## Escherichia coli ygjP (UTP pyrophosphatase)

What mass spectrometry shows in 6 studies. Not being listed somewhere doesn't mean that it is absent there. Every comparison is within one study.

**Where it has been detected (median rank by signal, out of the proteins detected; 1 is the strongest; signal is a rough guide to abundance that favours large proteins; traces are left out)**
• cultured cells (Escherichia coli with Escherichia virus T7)	no. 1500 of 2700 (1 study)

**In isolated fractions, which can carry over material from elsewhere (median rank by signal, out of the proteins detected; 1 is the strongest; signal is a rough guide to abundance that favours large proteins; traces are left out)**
• cultured cells, 50S ribosomal subunits	no. 110 of 560 (1 study)

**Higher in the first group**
• Escherichia coli W3110 Δrha cells carrying a rhamnose-inducible expression vector, grown in LB | periplasmic hGH production (Hbp signal peptide) vs empty vector | quantified only in Hbp-hGH (n=3)
• Escherichia coli ATCC 25922 grown to early stationary phase in Mueller-Hinton broth | nitroxoline-resistant mutant M1 vs wild type | 2x (n=4)
• Escherichia coli K-12 MG1655 cultures | 5x rnpA49 amplification vs rnpA49 parent, both at 40 C | 1.6x (n=2)

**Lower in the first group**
• Escherichia coli MG1655 cultures grown to mid-log phase | rpoB H526Y mutant vs wild type | 2.5x (n=3)
• Escherichia coli MG1655 cultures grown to mid-log phase | relA spoT double mutant vs wild type | 2.5x (n=3)